## Bacteroides thetaiotaomicron trpD – Anthranilate phosphoribosyltransferase

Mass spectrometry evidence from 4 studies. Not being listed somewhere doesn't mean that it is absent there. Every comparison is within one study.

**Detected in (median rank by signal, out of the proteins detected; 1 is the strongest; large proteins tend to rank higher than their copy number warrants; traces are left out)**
  cultured cells	no. 710 of 1900 (3 studies, 700 to 1200)
  cultured cells (Bacteroides thetaiotaomicron with Agathobacter rectalis)	no. 1200 of 2000 (1 study)

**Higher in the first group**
  whole cells of Bacteroides thetaiotaomicron VPI-5482; BT1221 (G6PDH) deletion vs wild type: 1.7-fold (n=6)

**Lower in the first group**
  Bacteroides thetaiotaomicron VPI-5482 cultures in minimal medium; mucin vs glucose as sole carbon source: 2.3-fold (n=3)
  whole cells of Bacteroides thetaiotaomicron VPI-5482; rokA deletion in ppGpp0 background vs ppGpp0 alone: 1.8-fold (n=6)